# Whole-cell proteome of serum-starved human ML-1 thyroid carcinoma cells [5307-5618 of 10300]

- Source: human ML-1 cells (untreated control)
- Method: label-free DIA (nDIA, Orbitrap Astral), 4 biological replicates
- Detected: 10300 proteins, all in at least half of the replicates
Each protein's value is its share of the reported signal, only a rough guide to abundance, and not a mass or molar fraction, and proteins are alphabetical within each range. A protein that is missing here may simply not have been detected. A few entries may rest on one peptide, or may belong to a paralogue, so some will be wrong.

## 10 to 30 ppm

| gene name | name |
| --- | --- |
| ABCC5 | ATP-binding cassette sub-family C member 5 |
| ACP6 | Lysophosphatidic acid phosphatase type 6 |
| ACSL6 | Long-chain-fatty-acid--CoA ligase 6 |
| AGFG2 | Arf-GAP domain and FG repeat-containing protein 2 |
| AGT | Angiotensinogen |
| AHR | Aryl hydrocarbon receptor |
| AKR1B10 | Aldo-keto reductase family 1 member B10 |
| AKTIP | AKT-interacting protein |
| ALG10 | Dol-P-Glc:Glc(2)Man(9)GlcNAc(2)-PP-Dol alpha-1,2-glucosyltransferase |
| ANKRD52 | Serine/threonine-protein phosphatase 6 regulatory ankyrin repeat subunit C |
| ANKS1A | Ankyrin repeat and SAM domain-containing protein 1A |
| AP3M2 | AP-3 complex subunit mu-2 |
| APTX | Aprataxin |
| ARHGEF17 | Rho guanine nucleotide exchange factor 17 |
| ARK2N | Protein ARK2N |
| ARMH3 | Armadillo-like helical domain-containing protein 3 |
| ASB6 | Ankyrin repeat and SOCS box protein 6 |
| ASMTL | Probable bifunctional dTTP/UTP pyrophosphatase/methyltransferase protein |
| ATE1 | Arginyl-tRNA--protein transferase 1 |
| ATG12 | Ubiquitin-like protein ATG12 |
| BAG4 | BAG family molecular chaperone regulator 4 |
| BDH1 | D-beta-hydroxybutyrate dehydrogenase, mitochondrial |
| BLOC1S3 | Biogenesis of lysosome-related organelles complex 1 subunit 3 |
| BLOC1S4 | Biogenesis of lysosome-related organelles complex 1 subunit 4 |
| BOD1 | Biorientation of chromosomes in cell division protein 1 |
| BOLA3 | BolA-like protein 3 |
| BORCS7 | BLOC-1-related complex subunit 7 |
| BRD2 | Bromodomain-containing protein 2 |
| C17orf75 | Protein Njmu-R1 |
| C1orf122 | Uncharacterized protein C1orf122 |
| C1orf50 | Uncharacterized protein C1orf50 |
| C2orf49 | Ashwin |
| CAMK1 | Calcium/calmodulin-dependent protein kinase type 1 |
| CASP9 | Caspase-9 |
| CBX4 | E3 SUMO-protein ligase CBX4 |
| CCDC127 | Coiled-coil domain-containing protein 127 |
| CCDC71L | Coiled-coil domain-containing protein 71L |
| CCDC88A | Girdin |
| CCDC9B | Coiled-coil domain-containing protein 9B |
| CCNC | Cyclin-C |
| CCNDBP1 | Cyclin-D1-binding protein 1 |
| CDC26 | Anaphase-promoting complex subunit CDC26 |
| CDK17 | Cyclin-dependent kinase 17 |
| CDK5RAP1 | Mitochondrial tRNA methylthiotransferase CDK5RAP1 |
| CDK8 | Cyclin-dependent kinase 8 |
| CDKN2AIPNL | CDKN2AIP N-terminal-like protein |
| CDR2 | Cerebellar degeneration-related protein 2 |
| CELSR1 | Cadherin EGF LAG seven-pass G-type receptor 1 |
| CEP43 | Centrosomal protein 43 |
| CEP97 | Centrosomal protein of 97 kDa |
| CHAF1B | Chromatin assembly factor 1 subunit B |
| CIP2A | Protein CIP2A |
| CKLF | Chemokine-like factor |
| CLCN2 | Chloride channel protein 2 |
| CLN8 | Protein CLN8 |
| CNOT4 | CCR4-NOT transcription complex subunit 4 |
| CNOT8 | CCR4-NOT transcription complex subunit 8 |
| COMMD1 | COMM domain-containing protein 1 |
| COQ7 | NADPH-dependent 3-demethoxyubiquinone 3-hydroxylase, mitochondrial |
| COQ8B | Atypical kinase COQ8B, mitochondrial |
| CORO2A | Coronin-2A |
| CRBN | Protein cereblon |
| CRIPT | Cysteine-rich PDZ-binding protein |
| CRTC1 | CREB-regulated transcription coactivator 1 |
| CTCF | Transcriptional repressor CTCF |
| CTDSPL2 | CTD small phosphatase-like protein 2 |
| DENND4C | DENN domain-containing protein 4C |
| DHX35 | Probable ATP-dependent RNA helicase DHX35 |
| DHX40 | Probable ATP-dependent RNA helicase DHX40 |
| DLG5 | Disks large homolog 5 |
| DLGAP5 | Disks large-associated protein 5 |
| DNAJC16 | DnaJ homolog subfamily C member 16 |
| DNTTIP1 | Deoxynucleotidyltransferase terminal-interacting protein 1 |
| DPAGT1 | UDP-N-acetylglucosamine--dolichyl-phosphate N-acetylglucosaminephosphotransferase |
| DPYSL4 | Dihydropyrimidinase-related protein 4 |
| DTNBP1 | Dysbindin |
| EBAG9 | Receptor-binding cancer antigen expressed on SiSo cells |
| EML2 | Echinoderm microtubule-associated protein-like 2 |
| ENDOD1 | Endonuclease domain-containing 1 protein |
| EPHB2 | Ephrin type-B receptor 2 |
| ERCC1 | DNA excision repair protein ERCC-1 |
| ERO1B | ERO1-like protein beta |
| EZH2 | Histone-lysine N-methyltransferase EZH2 |
| F8A1 | 40-kDa huntingtin-associated protein |
| FABP6 | Gastrotropin |
| FAM120B | Constitutive coactivator of peroxisome proliferator-activated receptor gamma |
| FAM210B | Protein FAM210B, mitochondrial |
| FAT2 | Protocadherin Fat 2 |
| FBN1 | Fibrillin-1 |
| FCGRT | IgG receptor FcRn large subunit p51 |
| FHL3 | Four and a half LIM domains protein 3 |
| FPGS | Folylpolyglutamate synthase, mitochondrial |
| FPGT | Fucose-1-phosphate guanylyltransferase |
| FZD1 | Frizzled-1 |
| GAN | Gigaxonin |
| GATC | Glutamyl-tRNA(Gln) amidotransferase subunit C, mitochondrial |
| GFER | FAD-linked sulfhydryl oxidase ALR |
| GGT7 | Glutathione hydrolase 7 |
| GJA1 | Gap junction alpha-1 protein |
| GLT8D1 | Glycosyltransferase 8 domain-containing protein 1 |
| GMEB2 | Glucocorticoid modulatory element-binding protein 2 |
| GNG4 | Guanine nucleotide-binding protein G(I)/G(S)/G(O) subunit gamma-4 |
| GON4L | GON-4-like protein |
| GORASP1 | Golgi reassembly-stacking protein 1 |
| GPATCH11 | G patch domain-containing protein 11 |
| GPATCH4 | G patch domain-containing protein 4 |
| GPRIN1 | G protein-regulated inducer of neurite outgrowth 1 |
| GXYLT1 | Glucoside xylosyltransferase 1 |
| HEATR5A | HEAT repeat-containing protein 5A |
| HEATR5B | HEAT repeat-containing protein 5B |
| HELZ | Probable helicase with zinc finger domain |
| HIRIP3 | HIRA-interacting protein 3 |
| HLCS | Biotin--protein ligase |
| HMCES | Abasic site processing protein HMCES |
| HOOK1 | Protein Hook homolog 1 |
| HSPG2 | Basement membrane-specific heparan sulfate proteoglycan core protein |
| IFT56 | Intraflagellar transport protein 56 |
| IFT74 | Intraflagellar transport protein 74 homolog |
| IGF1R | Insulin-like growth factor 1 receptor |
| IL1RAP | Interleukin-1 receptor accessory protein |
| IMPA2 | Inositol monophosphatase 2 |
| INPP4A | Inositol polyphosphate-4-phosphatase type I A |
| IQGAP3 | Ras GTPase-activating-like protein IQGAP3 |
| JTB | Protein JTB |
| KCTD9 | BTB/POZ domain-containing protein KCTD9 |
| KDM2B | Lysine-specific demethylase 2B |
| KDSR | 3-ketodihydrosphingosine reductase |
| KIF16B | Kinesin-like protein KIF16B |
| KIF7 | Kinesin-like protein KIF7 |
| KIN | DNA/RNA-binding protein KIN17 |
| KLHDC4 | Kelch domain-containing protein 4 |
| KLHL9 | Kelch-like protein 9 |
| KMT2B | Histone-lysine N-methyltransferase 2B |
| KTI12 | Protein KTI12 homolog |
| LHPP | Phospholysine phosphohistidine inorganic pyrophosphate phosphatase |
| LIMD1 | LIM domain-containing protein 1 |
| LMBRD1 | Lysosomal cobalamin transport escort protein LMBD1 |
| LMOD1 | Leiomodin-1 |
| LONP2 | Lon protease homolog 2, peroxisomal |
| LONRF2 | LON peptidase N-terminal domain and RING finger protein 2 |
| LZTR1 | Leucine-zipper-like transcriptional regulator 1 |
| MAEA | E3 ubiquitin-protein transferase MAEA |
| MAFF | Transcription factor MafF |
| MAP3K4 | Mitogen-activated protein kinase kinase kinase 4 |
| MAP4K3 | Mitogen-activated protein kinase kinase kinase kinase 3 |
| MAPK8 | Mitogen-activated protein kinase 8 |
| MARS2 | Methionine--tRNA ligase, mitochondrial |
| MBIP | MAP3K12-binding inhibitory protein 1 |
| MBLAC1 | Metallo-beta-lactamase domain-containing protein 1 |
| MBTD1 | MBT domain-containing protein 1 |
| MCL1 | Induced myeloid leukemia cell differentiation protein Mcl-1 |
| MCUR1 | Mitochondrial calcium uniporter regulator 1 |
| MED13L | Mediator of RNA polymerase II transcription subunit 13-like |
| MED25 | Mediator of RNA polymerase II transcription subunit 25 |
| MED30 | Mediator of RNA polymerase II transcription subunit 30 |
| MED31 | Mediator of RNA polymerase II transcription subunit 31 |
| METTL14 | N(6)-adenosine-methyltransferase non-catalytic subunit METTL14 |
| METTL17 | Ribosome assembly protein METTL17, mitochondrial |
| METTL2B | tRNA N(3)-cytidine methyltransferase METTL2B |
| MGRN1 | E3 ubiquitin-protein ligase MGRN1 |
| MICOS10 | MICOS complex subunit MIC10 |
| MKLN1 | Muskelin |
| MKRN2 | E3 ubiquitin-protein ligase makorin-2 |
| MOXD1 | DBH-like monooxygenase protein 1 |
| MPDZ | Multiple PDZ domain protein |
| MRPL54 | Large ribosomal subunit protein mL54 |
| MSRA | Mitochondrial peptide methionine sulfoxide reductase |
| MTARC2 | Mitochondrial amidoxime reducing component 2 |
| MTFR1L | Mitochondrial fission regulator 1-like |
| MTX3 | Metaxin-3 |
| MYL3 | Myosin light chain 3 |
| MYO10 | Unconventional myosin-X |
| NAB1 | NGFI-A-binding protein 1 |
| NAT1 | Arylamine N-acetyltransferase 1 |
| NBEAL1 | Neurobeachin-like protein 1 |
| NCOA6 | Nuclear receptor coactivator 6 |
| NCOA7 | Nuclear receptor coactivator 7 |
| NDN | Necdin |
| NEU2 | Sialidase-2 |
| NISCH | Nischarin |
| NKAP | NF-kappa-B-activating protein |
| NKX2-4 | Homeobox protein Nkx-2.4 |
| NOA1 | Nitric oxide-associated protein 1 |
| NRF1 | Nuclear respiratory factor 1 |
| NUDT10 | Diphosphoinositol polyphosphate phosphohydrolase 3-alpha |
| NVL | Nuclear valosin-containing protein-like |
| OAS2 | 2'-5'-oligoadenylate synthase 2 |
| PANK2 | Pantothenate kinase 2, mitochondrial |
| PARL | Presenilin-associated rhomboid-like protein, mitochondrial |
| PDK3 | [Pyruvate dehydrogenase (acetyl-transferring)] kinase isozyme 3, mitochondrial |
| PEG10 | Retrotransposon-derived protein PEG10 |
| PET100 | Protein PET100 homolog, mitochondrial |
| PFKFB4 | 6-phosphofructo-2-kinase/fructose-2,6-bisphosphatase 4 |
| PHC2 | Polyhomeotic-like protein 2 |
| PI4K2B | Phosphatidylinositol 4-kinase type 2-beta |
| PKP4 | Plakophilin-4 |
| PLGRKT | Plasminogen receptor (KT) |
| PLPP6 | Polyisoprenoid diphosphate/phosphate phosphohydrolase PLPP6 |
| PLTP | Phospholipid transfer protein |
| PMF1 | Polyamine-modulated factor 1 |
| POGK | Pogo transposable element with KRAB domain |
| POLB | DNA polymerase beta |
| POLE | DNA polymerase epsilon catalytic subunit A |
| POLG | DNA polymerase subunit gamma-1 |
| POLR3F | DNA-directed RNA polymerase III subunit RPC6 |
| POMGNT1 | Protein O-linked-mannose beta-1,2-N-acetylglucosaminyltransferase 1 |
| PPFIA4 | Liprin-alpha-4 |
| PPP1R12C | Protein phosphatase 1 regulatory subunit 12C |
| PPP1R3D | Protein phosphatase 1 regulatory subunit 3D |
| PPTC7 | Protein phosphatase PTC7 homolog |
| PREPL | Prolyl endopeptidase-like |
| PRKAB2 | 5'-AMP-activated protein kinase subunit beta-2 |
| PRKAR1B | cAMP-dependent protein kinase type I-beta regulatory subunit |
| PRKRIP1 | PRKR-interacting protein 1 |
| PSTPIP1 | Proline-serine-threonine phosphatase-interacting protein 1 |
| PTCD2 | Pentatricopeptide repeat-containing protein 2, mitochondrial |
| PTGR2 | Prostaglandin reductase 2 |
| PTGR3 | Prostaglandin reductase 3 |
| RABEP1 | Rab GTPase-binding effector protein 1 |
| RABGAP1L | Rab GTPase-activating protein 1-like |
| RAI1 | Retinoic acid-induced protein 1 |
| RALBP1 | RalA-binding protein 1 |
| RAPGEF1 | Rap guanine nucleotide exchange factor 1 |
| RBIS | Ribosomal biogenesis factor |
| RBMX2 | RNA-binding motif protein, X-linked 2 |
| RBMXL1 | RNA binding motif protein, X-linked-like-1 |
| RCE1 | CAAX prenyl protease 2 |
| RECQL5 | ATP-dependent DNA helicase Q5 |
| RIPOR1 | Rho family-interacting cell polarization regulator 1 |
| RNF123 | E3 ubiquitin-protein ligase RNF123 |
| RNF5 | E3 ubiquitin-protein ligase RNF5 |
| RNGTT | mRNA-capping enzyme |
| RPS19BP1 | Active regulator of SIRT1 |
| RXRA | Retinoic acid receptor RXR-alpha |
| SACS | Sacsin |
| SAMD9L | Sterile alpha motif domain-containing protein 9-like |
| SARDH | Sarcosine dehydrogenase, mitochondrial |
| SDE2 | Splicing regulator SDE2 |
| SEC14L1 | SEC14-like protein 1 |
| SEC22A | Vesicle-trafficking protein SEC22a |
| SELENON | Selenoprotein N |
| SEMA4C | Semaphorin-4C |
| SERF2 | Small EDRK-rich factor 2 |
| SERPINE2 | Glia-derived nexin |
| SESN2 | Sestrin-2 |
| SETD1A | Histone-lysine N-methyltransferase SETD1A |
| SETDB1 | Histone-lysine N-methyltransferase SETDB1 |
| SGF29 | SAGA-associated factor 29 |
| SHKBP1 | SH3KBP1-binding protein 1 |
| SHPRH | E3 ubiquitin-protein ligase SHPRH |
| SIPA1 | Signal-induced proliferation-associated protein 1 |
| SLC20A1 | Sodium-dependent phosphate transporter 1 |
| SLC2A14 | Solute carrier family 2, facilitated glucose transporter member 14 |
| SLC35F2 | Solute carrier family 35 member F2 |
| SLC38A10 | Solute carrier family 38 member 10 |
| SLU7 | Pre-mRNA-splicing factor SLU7 |
| SMAD1 | Mothers against decapentaplegic homolog 1 |
| SMAD4 | Mothers against decapentaplegic homolog 4 |
| SMARCAL1 | SWI/SNF-related matrix-associated actin-dependent regulator of chromatin subfamily A-like protein 1 |
| SMG5 | Nonsense-mediated mRNA decay factor SMG5 |
| SMIM15 | Small integral membrane protein 15 |
| SNIP1 | Smad nuclear-interacting protein 1 |
| SPDL1 | Protein Spindly |
| SSH3 | Protein phosphatase Slingshot homolog 3 |
| STK38L | Serine/threonine-protein kinase 38-like |
| STX18 | Syntaxin-18 |
| STXBP4 | Syntaxin-binding protein 4 |
| STXBP5 | Syntaxin-binding protein 5 |
| SULF1 | Extracellular sulfatase Sulf-1 |
| SULT1A2 | Sulfotransferase 1A2 |
| SZT2 | KICSTOR complex protein SZT2 |
| TARBP2 | RISC-loading complex subunit TARBP2 |
| TCEAL1 | Transcription elongation factor A protein-like 1 |
| TEP1 | Telomerase protein component 1 |
| TEX2 | Testis-expressed protein 2 |
| TGFB1 | Transforming growth factor beta-1 proprotein |
| THAP11 | THAP domain-containing protein 11 |
| THEM4 | Acyl-coenzyme A thioesterase THEM4 |
| THOC7 | THO complex subunit 7 |
| TK2 | Thymidine kinase 2, mitochondrial |
| TLE5 | TLE family member 5 |
| TLR3 | Toll-like receptor 3 |
| TMEM177 | Transmembrane protein 177 |
| TMEM38B | Trimeric intracellular cation channel type B |
| TMEM63B | Mechanosensitive cation channel TMEM63B |
| TNS1 | Tensin-1 |
| TOP3B | DNA topoisomerase 3-beta-1 |
| TRAPPC13 | Trafficking protein particle complex subunit 13 |
| TRAPPC6B | Trafficking protein particle complex subunit 6B |
| TRIM11 | E3 ubiquitin-protein ligase TRIM11 |
| TRIM16 | Tripartite motif-containing protein 16 |
| TRIM5 | Tripartite motif-containing protein 5 |
| TSEN54 | tRNA-splicing endonuclease subunit Sen54 |
| TSPAN8 | Tetraspanin-8 |
| TSR3 | 18S rRNA aminocarboxypropyltransferase |
| TUBAL3 | Tubulin alpha chain-like 3 |
| TUT7 | Terminal uridylyltransferase 7 |
| UBR2 | E3 ubiquitin-protein ligase UBR2 |
| UPRT | Uracil phosphoribosyltransferase homolog |
| UQCC5 | Ubiquinol-cytochrome c reductase complex assembly factor 5 |
| USP13 | Ubiquitin carboxyl-terminal hydrolase 13 |
| VAMP4 | Vesicle-associated membrane protein 4 |
| VAMP8 | Vesicle-associated membrane protein 8 |
| VMA12 | Vacuolar ATPase assembly protein VMA12 |
| VPS8 | Vacuolar protein sorting-associated protein 8 homolog |
| ZER1 | Protein zer-1 homolog |
| ZFP36L1 | mRNA decay activator protein ZFP36L1 |
| ZHX2 | Zinc fingers and homeoboxes protein 2 |
| ZNF579 | Zinc finger protein 579 |
| ZNHIT2 | Zinc finger HIT domain-containing protein 2 |
| ZNHIT6 | Box C/D snoRNA protein 1 |
| ZSWIM8 | Zinc finger SWIM domain-containing protein 8 |